# Rattus norvegicus Eva-1 homolog A, regulator of programmed cell death (Eva1a)

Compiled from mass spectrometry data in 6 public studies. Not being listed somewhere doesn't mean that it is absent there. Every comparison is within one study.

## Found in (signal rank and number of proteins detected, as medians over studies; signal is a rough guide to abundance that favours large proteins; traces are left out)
kidney [rank 2000 of 7600 (2 studies)]
kidney tubules [rank 2200 of 5900 (1 study)]
liver [rank 2400 of 5900 (2 studies, 2200 to 2600)]
glomerulus [rank 2700 of 6200 (1 study)]
spinal cord [rank 3000 of 6700 (2 studies, 2900 to 3200)]